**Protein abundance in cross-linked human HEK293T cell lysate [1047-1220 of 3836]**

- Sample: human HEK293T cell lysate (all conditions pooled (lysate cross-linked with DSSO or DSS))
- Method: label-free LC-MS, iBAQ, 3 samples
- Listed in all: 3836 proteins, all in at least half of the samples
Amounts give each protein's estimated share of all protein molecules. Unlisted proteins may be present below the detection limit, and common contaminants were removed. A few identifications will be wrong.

{"Symbol": "DRAP1", "Description": "Dr1-associated corepressor", "Amount (ppm)": 96, "Seen in": "3/3"}
{"Symbol": "SRSF11", "Description": "Serine/arginine-rich splicing factor 11", "Amount (ppm)": 96, "Seen in": "3/3"}
{"Symbol": "GINS3", "Description": "DNA replication complex GINS protein PSF3", "Amount (ppm)": 96, "Seen in": "3/3"}
{"Symbol": "NUP62", "Description": "Nuclear pore glycoprotein p62", "Amount (ppm)": 96, "Seen in": "2/3"}
{"Symbol": "PPP1R8", "Description": "Nuclear inhibitor of protein phosphatase 1", "Amount (ppm)": 95, "Seen in": "3/3"}
{"Symbol": "REXO2", "Description": "Oligoribonuclease, mitochondrial", "Amount (ppm)": 95, "Seen in": "3/3"}
{"Symbol": "USO1", "Description": "General vesicular transport factor p115", "Amount (ppm)": 95, "Seen in": "3/3"}
{"Symbol": "RWDD1", "Description": "RWD domain-containing protein 1", "Amount (ppm)": 95, "Seen in": "3/3"}
{"Symbol": "RNF126", "Description": "E3 ubiquitin-protein ligase RNF126", "Amount (ppm)": 95, "Seen in": "3/3"}
{"Symbol": "ASF1B", "Description": "Histone chaperone ASF1B", "Amount (ppm)": 94, "Seen in": "2/3"}
{"Symbol": "GEMIN5", "Description": "Gem-associated protein 5", "Amount (ppm)": 94, "Seen in": "3/3"}
{"Symbol": "ATP6V1E1", "Description": "V-type proton ATPase subunit E 1", "Amount (ppm)": 94, "Seen in": "3/3"}
{"Symbol": "ALDOC", "Description": "Fructose-bisphosphate aldolase C", "Amount (ppm)": 94, "Seen in": "3/3"}
{"Symbol": "GAR1", "Description": "H/ACA ribonucleoprotein complex subunit 1", "Amount (ppm)": 94, "Seen in": "3/3"}
{"Symbol": "GIPC1", "Description": "PDZ domain-containing protein GIPC1", "Amount (ppm)": 94, "Seen in": "3/3"}
{"Symbol": "DNAJC9", "Description": "DnaJ homolog subfamily C member 9", "Amount (ppm)": 94, "Seen in": "3/3"}
{"Symbol": "OTUD6B", "Description": "Deubiquitinase OTUD6B", "Amount (ppm)": 94, "Seen in": "3/3"}
{"Symbol": "TES", "Description": "Testin", "Amount (ppm)": 94, "Seen in": "3/3"}
{"Symbol": "CCAR2", "Description": "Cell cycle and apoptosis regulator protein 2", "Amount (ppm)": 94, "Seen in": "3/3"}
{"Symbol": "NOP10", "Description": "H/ACA ribonucleoprotein complex subunit 3", "Amount (ppm)": 93, "Seen in": "3/3"}
{"Symbol": "SMYD5", "Description": "Protein-lysine N-trimethyltransferase SMYD5", "Amount (ppm)": 93, "Seen in": "3/3"}
{"Symbol": "HYOU1", "Description": "Hypoxia up-regulated protein 1", "Amount (ppm)": 93, "Seen in": "3/3"}
{"Symbol": "IRS4", "Description": "Insulin receptor substrate 4", "Amount (ppm)": 93, "Seen in": "3/3"}
{"Symbol": "RPN1", "Description": "Dolichyl-diphosphooligosaccharide--protein glycosyltransferase subunit 1", "Amount (ppm)": 93, "Seen in": "3/3"}
{"Symbol": "NXN", "Description": "Nucleoredoxin", "Amount (ppm)": 92, "Seen in": "3/3"}
{"Symbol": "NCAPH", "Description": "Condensin complex subunit 2", "Amount (ppm)": 92, "Seen in": "3/3"}
{"Symbol": "ARMT1", "Description": "Damage-control phosphatase ARMT1", "Amount (ppm)": 92, "Seen in": "3/3"}
{"Symbol": "UBA6", "Description": "Ubiquitin-like modifier-activating enzyme 6", "Amount (ppm)": 92, "Seen in": "3/3"}
{"Symbol": "PRDX3", "Description": "Thioredoxin-dependent peroxide reductase, mitochondrial", "Amount (ppm)": 92, "Seen in": "3/3"}
{"Symbol": "GTF2F2", "Description": "General transcription factor IIF subunit 2", "Amount (ppm)": 92, "Seen in": "3/3"}
{"Symbol": "SEPTIN11", "Description": "Septin-11", "Amount (ppm)": 92, "Seen in": "3/3"}
{"Symbol": "ARL2", "Description": "ADP-ribosylation factor-like protein 2", "Amount (ppm)": 92, "Seen in": "3/3"}
{"Symbol": "NQO2", "Description": "Ribosyldihydronicotinamide dehydrogenase [quinone]", "Amount (ppm)": 91, "Seen in": "3/3"}
{"Symbol": "DCXR", "Description": "L-xylulose reductase", "Amount (ppm)": 91, "Seen in": "3/3"}
{"Symbol": "SEC23A", "Description": "Protein transport protein Sec23A", "Amount (ppm)": 91, "Seen in": "3/3"}
{"Symbol": "USP10", "Description": "Ubiquitin carboxyl-terminal hydrolase 10", "Amount (ppm)": 91, "Seen in": "3/3"}
{"Symbol": "UBQLN2", "Description": "Ubiquilin-2", "Amount (ppm)": 91, "Seen in": "3/3"}
{"Symbol": "XPOT", "Description": "Exportin-T", "Amount (ppm)": 90, "Seen in": "3/3"}
{"Symbol": "RHEB", "Description": "GTP-binding protein Rheb", "Amount (ppm)": 90, "Seen in": "3/3"}
{"Symbol": "BUD23", "Description": "18S rRNA (guanine-N(7))-methyltransferase", "Amount (ppm)": 90, "Seen in": "3/3"}
{"Symbol": "ATP1A1", "Description": "Sodium/potassium-transporting ATPase subunit alpha-1", "Amount (ppm)": 90, "Seen in": "3/3"}
{"Symbol": "UNC119B", "Description": "Protein unc-119 homolog B", "Amount (ppm)": 89, "Seen in": "3/3"}
{"Symbol": "CHLSN", "Description": "Protein cholesin", "Amount (ppm)": 89, "Seen in": "3/3"}
{"Symbol": "CCDC43", "Description": "Coiled-coil domain-containing protein 43", "Amount (ppm)": 89, "Seen in": "3/3"}
{"Symbol": "NUDCD2", "Description": "NudC domain-containing protein 2", "Amount (ppm)": 89, "Seen in": "3/3"}
{"Symbol": "MAPRE2", "Description": "Microtubule-associated protein RP/EB family member 2", "Amount (ppm)": 89, "Seen in": "3/3"}
{"Symbol": "GTF2F1", "Description": "General transcription factor IIF subunit 1", "Amount (ppm)": 89, "Seen in": "3/3"}
{"Symbol": "TWF2", "Description": "Twinfilin-2", "Amount (ppm)": 88, "Seen in": "3/3"}
{"Symbol": "GID8", "Description": "Glucose-induced degradation protein 8 homolog", "Amount (ppm)": 88, "Seen in": "3/3"}
{"Symbol": "VPS4A", "Description": "Vacuolar protein sorting-associated protein 4A", "Amount (ppm)": 88, "Seen in": "3/3"}
{"Symbol": "PPME1", "Description": "Protein phosphatase methylesterase 1", "Amount (ppm)": 88, "Seen in": "3/3"}
{"Symbol": "PRKACB", "Description": "cAMP-dependent protein kinase catalytic subunit beta", "Amount (ppm)": 87, "Seen in": "2/3"}
{"Symbol": "PAFAH1B1", "Description": "Platelet-activating factor acetylhydrolase IB subunit beta", "Amount (ppm)": 87, "Seen in": "3/3"}
{"Symbol": "RELA", "Description": "Transcription factor p65", "Amount (ppm)": 87, "Seen in": "3/3"}
{"Symbol": "GMPR2", "Description": "GMP reductase 2", "Amount (ppm)": 87, "Seen in": "3/3"}
{"Symbol": "DYNC1I2", "Description": "Cytoplasmic dynein 1 intermediate chain 2", "Amount (ppm)": 87, "Seen in": "3/3"}
{"Symbol": "LARP1", "Description": "La-related protein 1", "Amount (ppm)": 86, "Seen in": "3/3"}
{"Symbol": "MLF2", "Description": "Myeloid leukemia factor 2", "Amount (ppm)": 86, "Seen in": "3/3"}
{"Symbol": "FADD", "Description": "FAS-associated death domain protein", "Amount (ppm)": 86, "Seen in": "3/3"}
{"Symbol": "TFRC", "Description": "Transferrin receptor protein 1", "Amount (ppm)": 86, "Seen in": "3/3"}
{"Symbol": "DNM1L", "Description": "Dynamin-1-like protein", "Amount (ppm)": 86, "Seen in": "3/3"}
{"Symbol": "ARL6IP5", "Description": "PRA1 family protein 3", "Amount (ppm)": 85, "Seen in": "3/3"}
{"Symbol": "BZW1", "Description": "eIF5-mimic protein 2", "Amount (ppm)": 85, "Seen in": "3/3"}
{"Symbol": "PFKL", "Description": "ATP-dependent 6-phosphofructokinase, liver type", "Amount (ppm)": 85, "Seen in": "3/3"}
{"Symbol": "CARS1", "Description": "Cysteine--tRNA ligase, cytoplasmic", "Amount (ppm)": 85, "Seen in": "3/3"}
{"Symbol": "SRP72", "Description": "Signal recognition particle subunit SRP72", "Amount (ppm)": 85, "Seen in": "3/3"}
{"Symbol": "SMC2", "Description": "Structural maintenance of chromosomes protein 2", "Amount (ppm)": 84, "Seen in": "3/3"}
{"Symbol": "ATXN7L3B", "Description": "Ataxin-7-like protein 3B", "Amount (ppm)": 84, "Seen in": "3/3"}
{"Symbol": "TPM3", "Description": "Tropomyosin alpha-3 chain", "Amount (ppm)": 84, "Seen in": "3/3"}
{"Symbol": "RAE1", "Description": "mRNA export factor RAE1", "Amount (ppm)": 83, "Seen in": "3/3"}
{"Symbol": "CTBP2", "Description": "C-terminal-binding protein 2", "Amount (ppm)": 83, "Seen in": "3/3"}
{"Symbol": "SH3GLB1", "Description": "Endophilin-B1", "Amount (ppm)": 83, "Seen in": "3/3"}
{"Symbol": "RNASEH2A", "Description": "Ribonuclease H2 subunit A", "Amount (ppm)": 83, "Seen in": "3/3"}
{"Symbol": "GEMIN7", "Description": "Gem-associated protein 7", "Amount (ppm)": 83, "Seen in": "2/3"}
{"Symbol": "PM20D2", "Description": "Xaa-Arg dipeptidase", "Amount (ppm)": 83, "Seen in": "3/3"}
{"Symbol": "CD81", "Description": "CD81 antigen", "Amount (ppm)": 83, "Seen in": "3/3"}
{"Symbol": "TOMM34", "Description": "Mitochondrial import receptor subunit TOM34", "Amount (ppm)": 83, "Seen in": "3/3"}
{"Symbol": "LUC7L3", "Description": "Luc7-like protein 3", "Amount (ppm)": 83, "Seen in": "3/3"}
{"Symbol": "RANBP3", "Description": "Ran-binding protein 3", "Amount (ppm)": 83, "Seen in": "3/3"}
{"Symbol": "EIF1B", "Description": "Eukaryotic translation initiation factor 1b", "Amount (ppm)": 82, "Seen in": "3/3"}
{"Symbol": "ERP29", "Description": "Endoplasmic reticulum resident protein 29", "Amount (ppm)": 82, "Seen in": "3/3"}
{"Symbol": "TSR2", "Description": "Pre-rRNA-processing protein TSR2 homolog", "Amount (ppm)": 82, "Seen in": "3/3"}
{"Symbol": "TBCE", "Description": "Tubulin-specific chaperone E", "Amount (ppm)": 82, "Seen in": "3/3"}
{"Symbol": "CNN3", "Description": "Calponin-3", "Amount (ppm)": 82, "Seen in": "3/3"}
{"Symbol": "PLPBP", "Description": "Pyridoxal phosphate homeostasis protein", "Amount (ppm)": 81, "Seen in": "3/3"}
{"Symbol": "FAM98A", "Description": "Protein FAM98A", "Amount (ppm)": 81, "Seen in": "3/3"}
{"Symbol": "ECHDC1", "Description": "Ethylmalonyl-CoA decarboxylase", "Amount (ppm)": 81, "Seen in": "3/3"}
{"Symbol": "GNB2", "Description": "Guanine nucleotide-binding protein G(I)/G(S)/G(T) subunit beta-2", "Amount (ppm)": 81, "Seen in": "3/3"}
{"Symbol": "ELP1", "Description": "Elongator complex protein 1", "Amount (ppm)": 80, "Seen in": "3/3"}
{"Symbol": "ATXN2L", "Description": "Ataxin-2-like protein", "Amount (ppm)": 80, "Seen in": "3/3"}
{"Symbol": "CBX1", "Description": "Chromobox protein homolog 1", "Amount (ppm)": 80, "Seen in": "3/3"}
{"Symbol": "FKBP5", "Description": "Peptidyl-prolyl cis-trans isomerase FKBP5", "Amount (ppm)": 80, "Seen in": "3/3"}
{"Symbol": "CAB39", "Description": "Calcium-binding protein 39", "Amount (ppm)": 80, "Seen in": "3/3"}
{"Symbol": "NOLC1", "Description": "Nucleolar and coiled-body phosphoprotein 1", "Amount (ppm)": 80, "Seen in": "3/3"}
{"Symbol": "USP39", "Description": "Ubiquitin carboxyl-terminal hydrolase 39", "Amount (ppm)": 79, "Seen in": "3/3"}
{"Symbol": "PDXP", "Description": "Chronophin", "Amount (ppm)": 79, "Seen in": "3/3"}
{"Symbol": "SEPTIN7", "Description": "Septin-7", "Amount (ppm)": 79, "Seen in": "3/3"}
{"Symbol": "SEPHS1", "Description": "Selenide, water dikinase 1", "Amount (ppm)": 79, "Seen in": "3/3"}
{"Symbol": "CMBL", "Description": "Carboxymethylenebutenolidase homolog", "Amount (ppm)": 79, "Seen in": "3/3"}
{"Symbol": "DCTN4", "Description": "Dynactin subunit 4", "Amount (ppm)": 79, "Seen in": "3/3"}
{"Symbol": "IPO11", "Description": "Importin-11", "Amount (ppm)": 79, "Seen in": "3/3"}
{"Symbol": "AP3B1", "Description": "AP-3 complex subunit beta-1", "Amount (ppm)": 79, "Seen in": "3/3"}
{"Symbol": "COMT", "Description": "Catechol O-methyltransferase", "Amount (ppm)": 78, "Seen in": "3/3"}
{"Symbol": "DDX20", "Description": "Probable ATP-dependent RNA helicase DDX20", "Amount (ppm)": 78, "Seen in": "3/3"}
{"Symbol": "DIAPH1", "Description": "Protein diaphanous homolog 1", "Amount (ppm)": 78, "Seen in": "3/3"}
{"Symbol": "CIAO1", "Description": "Probable cytosolic iron-sulfur protein assembly protein CIAO1", "Amount (ppm)": 78, "Seen in": "3/3"}
{"Symbol": "NHERF1", "Description": "Na(+)/H(+) exchange regulatory cofactor NHE-RF1", "Amount (ppm)": 78, "Seen in": "3/3"}
{"Symbol": "IPO9", "Description": "Importin-9", "Amount (ppm)": 77, "Seen in": "3/3"}
{"Symbol": "LAGE3", "Description": "EKC/KEOPS complex subunit LAGE3", "Amount (ppm)": 77, "Seen in": "3/3"}
{"Symbol": "NHLRC2", "Description": "NHL repeat-containing protein 2", "Amount (ppm)": 77, "Seen in": "3/3"}
{"Symbol": "PEX19", "Description": "Peroxisomal biogenesis factor 19", "Amount (ppm)": 77, "Seen in": "3/3"}
{"Symbol": "NRAS", "Description": "GTPase NRas", "Amount (ppm)": 77, "Seen in": "3/3"}
{"Symbol": "UBE2R2", "Description": "Ubiquitin-conjugating enzyme E2 R2", "Amount (ppm)": 77, "Seen in": "2/3"}
{"Symbol": "RRM2", "Description": "Ribonucleoside-diphosphate reductase subunit M2", "Amount (ppm)": 77, "Seen in": "3/3"}
{"Symbol": "NUP93", "Description": "Nuclear pore complex protein Nup93", "Amount (ppm)": 77, "Seen in": "3/3"}
{"Symbol": "MEMO1", "Description": "Protein MEMO1", "Amount (ppm)": 77, "Seen in": "3/3"}
{"Symbol": "ERP44", "Description": "Endoplasmic reticulum resident protein 44", "Amount (ppm)": 77, "Seen in": "3/3"}
{"Symbol": "DNAAF5", "Description": "Dynein axonemal assembly factor 5", "Amount (ppm)": 76, "Seen in": "3/3"}
{"Symbol": "GPN3", "Description": "GPN-loop GTPase 3", "Amount (ppm)": 76, "Seen in": "3/3"}
{"Symbol": "KYAT3", "Description": "Kynurenine--oxoglutarate transaminase 3", "Amount (ppm)": 76, "Seen in": "3/3"}
{"Symbol": "USP9X", "Description": "Ubiquitin carboxyl-terminal hydrolase 9X", "Amount (ppm)": 76, "Seen in": "3/3"}
{"Symbol": "CAPN1", "Description": "Calpain-1 catalytic subunit", "Amount (ppm)": 76, "Seen in": "3/3"}
{"Symbol": "RPP30", "Description": "Ribonuclease P protein subunit p30", "Amount (ppm)": 76, "Seen in": "3/3"}
{"Symbol": "RAVER1", "Description": "Ribonucleoprotein PTB-binding 1", "Amount (ppm)": 75, "Seen in": "3/3"}
{"Symbol": "PSMG2", "Description": "Proteasome assembly chaperone 2", "Amount (ppm)": 75, "Seen in": "3/3"}
{"Symbol": "AARSD1", "Description": "Alanyl-tRNA editing protein Aarsd1", "Amount (ppm)": 75, "Seen in": "3/3"}
{"Symbol": "ARMC6", "Description": "Armadillo repeat-containing protein 6", "Amount (ppm)": 75, "Seen in": "3/3"}
{"Symbol": "FAM98B", "Description": "Protein FAM98B", "Amount (ppm)": 75, "Seen in": "3/3"}
{"Symbol": "SUPT5H", "Description": "Transcription elongation factor SPT5", "Amount (ppm)": 75, "Seen in": "3/3"}
{"Symbol": "THUMPD1", "Description": "THUMP domain-containing protein 1", "Amount (ppm)": 75, "Seen in": "3/3"}
{"Symbol": "DDX19A", "Description": "ATP-dependent RNA helicase DDX19A", "Amount (ppm)": 75, "Seen in": "3/3"}
{"Symbol": "NCAPG", "Description": "Condensin complex subunit 3", "Amount (ppm)": 74, "Seen in": "3/3"}
{"Symbol": "STK26", "Description": "Serine/threonine-protein kinase 26", "Amount (ppm)": 74, "Seen in": "3/3"}
{"Symbol": "PDCD10", "Description": "Programmed cell death protein 10", "Amount (ppm)": 74, "Seen in": "3/3"}
{"Symbol": "POLA2", "Description": "DNA polymerase alpha subunit B", "Amount (ppm)": 74, "Seen in": "3/3"}
{"Symbol": "CD99", "Description": "CD99 antigen", "Amount (ppm)": 74, "Seen in": "2/3"}
{"Symbol": "FAF1", "Description": "FAS-associated factor 1", "Amount (ppm)": 74, "Seen in": "3/3"}
{"Symbol": "CTH", "Description": "Cystathionine gamma-lyase", "Amount (ppm)": 74, "Seen in": "3/3"}
{"Symbol": "BSG", "Description": "Basigin", "Amount (ppm)": 74, "Seen in": "3/3"}
{"Symbol": "APEH", "Description": "Acylamino-acid-releasing enzyme", "Amount (ppm)": 73, "Seen in": "3/3"}
{"Symbol": "NR2C2AP", "Description": "Nuclear receptor 2C2-associated protein", "Amount (ppm)": 73, "Seen in": "2/3"}
{"Symbol": "SMC4", "Description": "Structural maintenance of chromosomes protein 4", "Amount (ppm)": 73, "Seen in": "3/3"}
{"Symbol": "TKFC", "Description": "Triokinase/FMN cyclase", "Amount (ppm)": 73, "Seen in": "3/3"}
{"Symbol": "HGH1", "Description": "Protein HGH1 homolog", "Amount (ppm)": 73, "Seen in": "3/3"}
{"Symbol": "MSI1", "Description": "RNA-binding protein Musashi homolog 1", "Amount (ppm)": 73, "Seen in": "3/3"}
{"Symbol": "TMED10", "Description": "Transmembrane emp24 domain-containing protein 10", "Amount (ppm)": 73, "Seen in": "3/3"}
{"Symbol": "PUS7", "Description": "Pseudouridylate synthase 7 homolog", "Amount (ppm)": 73, "Seen in": "3/3"}
{"Symbol": "SHPK", "Description": "Sedoheptulokinase", "Amount (ppm)": 73, "Seen in": "3/3"}
{"Symbol": "PFKP", "Description": "ATP-dependent 6-phosphofructokinase, platelet type", "Amount (ppm)": 73, "Seen in": "3/3"}
{"Symbol": "GNAS", "Description": "Guanine nucleotide-binding protein G(s) subunit alpha isoforms short", "Amount (ppm)": 73, "Seen in": "3/3"}
{"Symbol": "DDX39A", "Description": "ATP-dependent RNA helicase DDX39A", "Amount (ppm)": 73, "Seen in": "3/3"}
{"Symbol": "ATP1B3", "Description": "Sodium/potassium-transporting ATPase subunit beta-3", "Amount (ppm)": 72, "Seen in": "3/3"}
{"Symbol": "ADISSP", "Description": "Adipose-secreted signaling protein", "Amount (ppm)": 72, "Seen in": "3/3"}
{"Symbol": "MAPK14", "Description": "Mitogen-activated protein kinase 14", "Amount (ppm)": 72, "Seen in": "3/3"}
{"Symbol": "QTRT2", "Description": "Queuine tRNA-ribosyltransferase accessory subunit 2", "Amount (ppm)": 72, "Seen in": "3/3"}
{"Symbol": "COPS7B", "Description": "COP9 signalosome complex subunit 7b", "Amount (ppm)": 72, "Seen in": "3/3"}
{"Symbol": "FH", "Description": "Fumarate hydratase, mitochondrial", "Amount (ppm)": 72, "Seen in": "3/3"}
{"Symbol": "PPP4R2", "Description": "Serine/threonine-protein phosphatase 4 regulatory subunit 2", "Amount (ppm)": 72, "Seen in": "3/3"}
{"Symbol": "SRP68", "Description": "Signal recognition particle subunit SRP68", "Amount (ppm)": 71, "Seen in": "3/3"}
{"Symbol": "RSL1D1", "Description": "Ribosomal L1 domain-containing protein 1", "Amount (ppm)": 71, "Seen in": "3/3"}
{"Symbol": "ACO1", "Description": "Cytoplasmic aconitate hydratase", "Amount (ppm)": 71, "Seen in": "3/3"}
{"Symbol": "DDX46", "Description": "Probable ATP-dependent RNA helicase DDX46", "Amount (ppm)": 71, "Seen in": "3/3"}
{"Symbol": "CORO1B", "Description": "Coronin-1B", "Amount (ppm)": 70, "Seen in": "3/3"}
{"Symbol": "TUFM", "Description": "Elongation factor Tu, mitochondrial", "Amount (ppm)": 70, "Seen in": "3/3"}
{"Symbol": "RCN2", "Description": "Reticulocalbin-2", "Amount (ppm)": 70, "Seen in": "3/3"}
{"Symbol": "KPNA1", "Description": "Importin subunit alpha-5", "Amount (ppm)": 70, "Seen in": "3/3"}
{"Symbol": "RFC3", "Description": "Replication factor C subunit 3", "Amount (ppm)": 70, "Seen in": "3/3"}
{"Symbol": "NUBP2", "Description": "Cytosolic Fe-S cluster assembly factor NUBP2", "Amount (ppm)": 70, "Seen in": "3/3"}
{"Symbol": "TIGAR", "Description": "Fructose-2,6-bisphosphatase TIGAR", "Amount (ppm)": 70, "Seen in": "3/3"}
{"Symbol": "ARPC5L", "Description": "Actin-related protein 2/3 complex subunit 5-like protein", "Amount (ppm)": 70, "Seen in": "3/3"}
{"Symbol": "NRBP1", "Description": "Nuclear receptor-binding protein", "Amount (ppm)": 70, "Seen in": "3/3"}
{"Symbol": "RBMX/RBMXL1", "Description": "RNA-binding motif protein, X chromosome", "Amount (ppm)": 69, "Seen in": "3/3"}
{"Symbol": "ALDH16A1", "Description": "Aldehyde dehydrogenase family 16 member A1", "Amount (ppm)": 69, "Seen in": "3/3"}
{"Symbol": "PPIE", "Description": "Peptidyl-prolyl cis-trans isomerase E", "Amount (ppm)": 69, "Seen in": "3/3"}